# Aedes aegypti 5576121, dolichyl-diphosphooligosaccharide--protein glycotransferase

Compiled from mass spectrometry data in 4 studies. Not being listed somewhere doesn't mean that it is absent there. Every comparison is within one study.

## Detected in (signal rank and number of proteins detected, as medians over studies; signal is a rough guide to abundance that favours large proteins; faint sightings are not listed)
• larva: no. 340 of 860 (1 study)
• Aag-2 cells: no. 450 of 1400 (1 study)
• testis (Aedes aegypti with Wolbachia pipientis): no. 1000 of 2400 (1 study)
• midgut: no. 1600 of 2900 (1 study)

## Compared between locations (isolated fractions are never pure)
• early embryo vs testis, in Aedes aegypti: 6.4-fold lower (n=3)